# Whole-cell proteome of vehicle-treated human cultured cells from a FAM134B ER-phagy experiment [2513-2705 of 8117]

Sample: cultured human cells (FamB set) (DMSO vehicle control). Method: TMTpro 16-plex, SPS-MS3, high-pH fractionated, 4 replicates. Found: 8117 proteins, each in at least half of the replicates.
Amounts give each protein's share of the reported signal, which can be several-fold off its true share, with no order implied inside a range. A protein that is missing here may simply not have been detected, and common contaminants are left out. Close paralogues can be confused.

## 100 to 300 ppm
Gene	Protein id	Protein
AAR2	Q9Y312	Protein AAR2 homolog
AARSD1	Q9BTE6	Alanyl-tRNA editing protein Aarsd1
ALDH4A1	P30038	Delta-1-pyrroline-5-carboxylate dehydrogenase, mitochondrial
ANKRD28	O15084	Serine/threonine-protein phosphatase 6 regulatory ankyrin repeat subunit A
ANO10	Q9NW15	Anoctamin-10
AP2A2	O94973	AP-2 complex subunit alpha-2
APC	P25054	Adenomatous polyposis coli protein
APRT	P07741	Adenine phosphoribosyltransferase
ARF4	P18085	ADP-ribosylation factor 4
ARFGAP3	Q9NP61	ADP-ribosylation factor GTPase-activating protein 3
ARHGEF2	Q92974	Rho guanine nucleotide exchange factor 2
ARHGEF7	Q14155	Rho guanine nucleotide exchange factor 7
ARPC1B	O15143	Actin-related protein 2/3 complex subunit 1B
ATG3	Q9NT62	Ubiquitin-like-conjugating enzyme ATG3
ATP6V1D	Q9Y5K8	V-type proton ATPase subunit D
BAZ2B	Q9UIF8	Bromodomain adjacent to zinc finger domain protein 2B
BCAT1	P54687	Branched-chain-amino-acid aminotransferase, cytosolic
BRD8	Q9H0E9	Bromodomain-containing protein 8
C11orf98	E9PRG8	Uncharacterized protein C11orf98
C2CD5	Q86YS7	C2 domain-containing protein 5
CA2	P00918	Carbonic anhydrase 2
CACTIN	Q8WUQ7	Splicing factor Cactin
CALCOCO2	Q13137	Calcium-binding and coiled-coil domain-containing protein 2
CAMK2G	Q13555	Calcium/calmodulin-dependent protein kinase type II subunit gamma
CAMSAP2	Q08AD1	Calmodulin-regulated spectrin-associated protein 2
CASK	O14936	Peripheral plasma membrane protein CASK
CCNA2	P20248	Cyclin-A2
CDK5RAP1	Q96SZ6	Mitochondrial tRNA methylthiotransferase CDK5RAP1
CDKAL1	Q5VV42	Threonylcarbamoyladenosine tRNA methylthiotransferase
CENPC	Q03188	Centromere protein C
CEP250	Q9BV73	Centrosome-associated protein CEP250
CEP43	O95684	Centrosomal protein 43
CEP55	Q53EZ4	Centrosomal protein of 55 kDa
CKMT1A	P12532	Creatine kinase U-type, mitochondrial
CLIP2	Q9UDT6	CAP-Gly domain-containing linker protein 2
CLPTM1	O96005	Putative lipid scramblase CLPTM1
CLPTM1L	Q96KA5	Lipid scramblase CLPTM1L
COMMD10	Q9Y6G5	COMM domain-containing protein 10
CSK	P41240	Tyrosine-protein kinase CSK
CTSA	P10619	Lysosomal protective protein
CYC1	P08574	Cytochrome c1, heme protein, mitochondrial
DAGLB	Q8NCG7	Diacylglycerol lipase-beta
DAZAP1	Q96EP5	DAZ-associated protein 1
DCUN1D1	Q96GG9	DCN1-like protein 1
DDX49	Q9Y6V7	Probable ATP-dependent RNA helicase DDX49
DLG5	Q8TDM6	Disks large homolog 5
DMXL1	Q9Y485	DmX-like protein 1
DYNC1LI2	O43237	Cytoplasmic dynein 1 light intermediate chain 2
ECHDC1	Q9NTX5	Ethylmalonyl-CoA decarboxylase
ECSIT	Q9BQ95	Evolutionarily conserved signaling intermediate in Toll pathway, mitochondrial
EDF1	O60869	Endothelial differentiation-related factor 1
EIF4A2	Q14240	Eukaryotic initiation factor 4A-II
ELOA	Q14241	Elongin-A
EMC2	Q15006	ER membrane protein complex subunit 2
EMC3	Q9P0I2	ER membrane protein complex subunit 3
EPB41L5	Q9HCM4	Band 4.1-like protein 5
ERCC2	P18074	General transcription and DNA repair factor IIH helicase subunit XPD
ESYT2	A0FGR8	Extended synaptotagmin-2
FAM83D	Q9H4H8	Protein FAM83D
FAM98A	Q8NCA5	Protein FAM98A
FBXL18	Q96ME1	F-box/LRR-repeat protein 18
FIBP	O43427	Acidic fibroblast growth factor intracellular-binding protein
FNBP1	Q96RU3	Formin-binding protein 1
FNBP1L	Q5T0N5	Formin-binding protein 1-like
FNBP4	Q8N3X1	Formin-binding protein 4
FRG1	Q14331	Protein FRG1
FXR2	P51116	RNA-binding protein FXR2
GAK	O14976	Cyclin-G-associated kinase
GAN	Q9H2C0	Gigaxonin
GCDH	Q92947	Glutaryl-CoA dehydrogenase, mitochondrial
GCSH	P23434	Glycine cleavage system H protein, mitochondrial
GFM2	Q969S9	Ribosome-releasing factor 2, mitochondrial
GIPC1	O14908	PDZ domain-containing protein GIPC1
GLMN	Q92990	Glomulin
GNE	Q9Y223	Bifunctional UDP-N-acetylglucosamine 2-epimerase/N-acetylmannosamine kinase
GOLIM4	O00461	Golgi integral membrane protein 4
GPX8	Q8TED1	Probable glutathione peroxidase 8
GUSB	P08236	Beta-glucuronidase
HADH	Q16836	Hydroxyacyl-coenzyme A dehydrogenase, mitochondrial
HEBP1	Q9NRV9	Heme-binding protein 1
HIBADH	P31937	3-hydroxyisobutyrate dehydrogenase, mitochondrial
HMCES	Q96FZ2	Abasic site processing protein HMCES
HMGN1	P05114	Non-histone chromosomal protein HMG-14
HPRT1	P00492	Hypoxanthine-guanine phosphoribosyltransferase
IFT27	Q9BW83	Intraflagellar transport protein 27 homolog
IMP4	Q96G21	U3 small nucleolar ribonucleoprotein protein IMP4
INTS10	Q9NVR2	Integrator complex subunit 10
INTS5	Q6P9B9	Integrator complex subunit 5
ITSN1	Q15811	Intersectin-1
JADE1	Q6IE81	Protein Jade-1
KANK2	Q63ZY3	KN motif and ankyrin repeat domain-containing protein 2
KATNB1	Q9BVA0	Katanin p80 WD40 repeat-containing subunit B1
LYN	P07948	Tyrosine-protein kinase Lyn
M6PR	P20645	Cation-dependent mannose-6-phosphate receptor
MAP1S	Q66K74	Microtubule-associated protein 1S
MFAP1	P55081	Microfibrillar-associated protein 1
MORF4L2	Q15014	Mortality factor 4-like protein 2
MRPL17	Q9NRX2	Large ribosomal subunit protein bL17m
MRPL22	Q9NWU5	Large ribosomal subunit protein uL22m
MRPL24	Q96A35	Large ribosomal subunit protein uL24m
MRPL30	Q8TCC3	Large ribosomal subunit protein uL30m
MRPS30	Q9NP92	Large ribosomal subunit protein mL65
MVK	Q03426	Mevalonate kinase
MYO19	Q96H55	Unconventional myosin-XIX
NCBP3	Q53F19	Nuclear cap-binding protein subunit 3
NDUFA2	O43678	NADH dehydrogenase [ubiquinone] 1 alpha subcomplex subunit 2
NDUFB10	O96000	NADH dehydrogenase [ubiquinone] 1 beta subcomplex subunit 10
NHLRC2	Q8NBF2	NHL repeat-containing protein 2
NOB1	Q9ULX3	RNA-binding protein NOB1
NOM1	Q5C9Z4	Nucleolar MIF4G domain-containing protein 1
NSMCE3	Q96MG7	Non-structural maintenance of chromosomes element 3 homolog
NT5DC1	Q5TFE4	5'-nucleotidase domain-containing protein 1
NTM	Q9P121	Neurotrimin
NUCB1	Q02818	Nucleobindin-1
ORC5	O43913	Origin recognition complex subunit 5
OSBPL10	Q9BXB5	Oxysterol-binding protein-related protein 10
OTUD4	Q01804	OTU domain-containing protein 4
PAXBP1	Q9Y5B6	PAX3- and PAX7-binding protein 1
PCCB	P05166	Propionyl-CoA carboxylase beta chain, mitochondrial
PCNT	O95613	Pericentrin
PDCD5	O14737	Programmed cell death protein 5
PDXK	O00764	Pyridoxal kinase
PEPD	P12955	Xaa-Pro dipeptidase
PFN2	P35080	Profilin-2
PHAX	Q9H814	Phosphorylated adapter RNA export protein
PHF14	O94880	PHD finger protein 14
PHKB	Q93100	Phosphorylase b kinase regulatory subunit beta
PIGS	Q96S52	GPI-anchor transamidase component PIGS
PIGT	Q969N2	GPI-anchor transamidase component PIGT
PIP5K1A	Q99755	Phosphatidylinositol 4-phosphate 5-kinase type-1 alpha
PISD	Q9UG56	Phosphatidylserine decarboxylase proenzyme, mitochondrial
POFUT1	Q9H488	GDP-fucose protein O-fucosyltransferase 1
PPP4R3B	Q5MIZ7	Serine/threonine-protein phosphatase 4 regulatory subunit 3B
PRPF38A	Q8NAV1	Pre-mRNA-splicing factor 38A
PRPSAP2	O60256	Phosphoribosyl pyrophosphate synthase-associated protein 2
PSMB3	P49720	Proteasome subunit beta type-3
PSMB5	P28074	Proteasome subunit beta type-5
PSMD9	O00233	26S proteasome non-ATPase regulatory subunit 9
QRICH1	Q2TAL8	Transcriptional regulator QRICH1
QRSL1	Q9H0R6	Glutamyl-tRNA(Gln) amidotransferase subunit A, mitochondrial
QSER1	Q2KHR3	Glutamine and serine-rich protein 1
RAD23B	P54727	UV excision repair protein RAD23 homolog B
RBP1	P09455	Retinol-binding protein 1
RCL1	Q9Y2P8	RNA 3'-terminal phosphate cyclase-like protein
RGPD5	Q99666	RANBP2-like and GRIP domain-containing protein 5/6
RHOC	P08134	Rho-related GTP-binding protein RhoC
RIN1	Q13671	Ras and Rab interactor 1
RIPK1	Q13546	Receptor-interacting serine/threonine-protein kinase 1
RLF	Q13129	Zinc finger protein Rlf
RMND1	Q9NWS8	Required for meiotic nuclear division protein 1 homolog
RO60	P10155	RNA-binding protein RO60
RPL37	P61927	Large ribosomal subunit protein eL37
RPS21	P63220	Small ribosomal subunit protein eS21
S100A11	P31949	Protein S100-A11
SAAL1	Q96ER3	Protein SAAL1
SCAF1	Q9H7N4	Splicing factor, arginine/serine-rich 19
SERPINB6	P35237	Serpin B6
SKIC8	Q9GZS3	Superkiller complex protein 8
SLC25A11	Q02978	Mitochondrial 2-oxoglutarate/malate carrier protein
SLC25A19	Q9HC21	Mitochondrial thiamine pyrophosphate carrier
SLU7	O95391	Pre-mRNA-splicing factor SLU7
SMAP1	Q8IYB5	Stromal membrane-associated protein 1
SOD2	P04179	Superoxide dismutase [Mn], mitochondrial
SPG11	Q96JI7	Spatacsin
SRGAP2	O75044	SLIT-ROBO Rho GTPase-activating protein 2
SSBP1	Q04837	Single-stranded DNA-binding protein, mitochondrial
STK38	Q15208	Serine/threonine-protein kinase 38
STK4	Q13043	Serine/threonine-protein kinase 4
STRN3	Q13033	Striatin-3
STX18	Q9P2W9	Syntaxin-18
STX7	O15400	Syntaxin-7
TBC1D1	Q86TI0	TBC1 domain family member 1
TERF2IP	Q9NYB0	Telomeric repeat-binding factor 2-interacting protein 1
TFB1M	Q8WVM0	Dimethyladenosine transferase 1, mitochondrial
TGOLN2	O43493	Trans-Golgi network integral membrane protein 2
TMED9	Q9BVK6	Transmembrane emp24 domain-containing protein 9
TMEM65	Q6PI78	Transmembrane protein 65
TNPO2	O14787	Transportin-2
TRAPPC3	O43617	Trafficking protein particle complex subunit 3
TRIM24	O15164	Transcription intermediary factor 1-alpha
UBE2T	Q9NPD8	Ubiquitin-conjugating enzyme E2 T
USP19	O94966	Ubiquitin carboxyl-terminal hydrolase 19
VANGL1	Q8TAA9	Vang-like protein 1
VPS33B	Q9H267	Vacuolar protein sorting-associated protein 33B
WDR26	Q9H7D7	WD repeat-containing protein 26
XRCC1	P18887	DNA repair protein XRCC1
YTHDC2	Q9H6S0	3'-5' RNA helicase YTHDC2
YTHDF2	Q9Y5A9	YTH domain-containing family protein 2
ZC2HC1A	Q96GY0	Zinc finger C2HC domain-containing protein 1A
ZC3H4	Q9UPT8	Zinc finger CCCH domain-containing protein 4
ZCCHC8	Q6NZY4	Zinc finger CCHC domain-containing protein 8
ZNF207	O43670	BUB3-interacting and GLEBS motif-containing protein ZNF207
ZNF326	Q5BKZ1	DBIRD complex subunit ZNF326